Title: Chlorocebus sabaeus TMEM30A (Cell cycle control protein) [A0A0D9RPT0]

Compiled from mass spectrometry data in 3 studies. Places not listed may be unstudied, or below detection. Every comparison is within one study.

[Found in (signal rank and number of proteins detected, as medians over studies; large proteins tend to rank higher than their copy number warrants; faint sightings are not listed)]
- COS-7 cells	rank 3400 of 7900 (1 study)
- Vero E6 cells	rank 2900 of 5100 (2 studies, 2300 to 3600)
- Vero E6 cells (Chlorocebus sabaeus with Severe acute respiratory syndrome coronavirus 2)	rank 3400 of 5200 (2 studies, 2900 to 4000)